Nudix hydrolase 5 (NUDT5), Equus caballus

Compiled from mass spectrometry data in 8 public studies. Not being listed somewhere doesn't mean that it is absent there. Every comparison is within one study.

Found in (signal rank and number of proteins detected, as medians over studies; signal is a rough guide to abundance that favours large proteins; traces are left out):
• superficial digital flexor tendon [rank 470 of 4600 (1 study)]
• common digital extensor tendon [rank 500 of 3800 (1 study)]
• deep digital flexor tendon [rank 510 of 3900 (1 study)]
• articular cartilage [rank 610 of 3000 (1 study)]
• dental pulp [rank 490 of 880 (1 study)]
• myofibroblasts [rank 950 of 3200 (1 study)]
• left atrium [rank 1000 of 3100 (3 studies, 640 to 1600)]
• right atrium [rank 1300 of 3900 (2 studies, 1100 to 1600)]
• endometrium [rank 1100 of 2000 (1 study)]
• left ventricle [rank 1500 of 3600 (2 studies, 1100 to 1900)]
• right ventricle [rank 1800 of 4600 (1 study)]